**CDIPT (CDP-diacylglycerol--inositol 3-phosphatidyltransferase), Macaca fascicularis**

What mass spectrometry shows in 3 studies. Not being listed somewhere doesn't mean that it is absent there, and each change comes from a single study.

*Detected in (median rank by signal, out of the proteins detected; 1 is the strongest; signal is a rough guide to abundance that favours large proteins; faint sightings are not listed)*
liver — rank 1500 of 4300 (1 study)
spinal cord — rank 2000 of 5200 (1 study)

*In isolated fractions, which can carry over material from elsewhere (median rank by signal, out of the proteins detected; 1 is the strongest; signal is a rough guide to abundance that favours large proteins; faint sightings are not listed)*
cerebral cortex, synaptosomes — rank 2200 of 7900 (1 study)